== Pseudomonas aeruginosa spuF, Spermidine/putrescine import ATP-binding protein PotA ==

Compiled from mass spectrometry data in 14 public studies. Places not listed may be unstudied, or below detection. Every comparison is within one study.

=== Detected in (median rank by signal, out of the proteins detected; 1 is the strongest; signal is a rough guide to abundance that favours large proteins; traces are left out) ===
cultured cells (Pseudomonas aeruginosa with Pseudomonas phage WCHPA-P1) [no. 430 of 3400 (1 study)]
cultured cells (Pseudomonas aeruginosa with Pseudomonas phage phiKZ) [no. 820 of 3000 (2 studies, 540 to 1100)]
cultured cells [no. 850 of 2800 (12 studies, middle half 520 to 1200)]
intracellular in epithelial cells (Pseudomonas aeruginosa with Homo sapiens) [no. 1200 of 4200 (1 study)]
pellicle biofilm [no. 1100 of 1800 (1 study)]

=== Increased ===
Pseudomonas aeruginosa clinical isolate LESB58 grown in cation-adjusted Mueller-Hinton broth; carbenicillin (4 h) vs untreated 4 h control: 2× (n=4)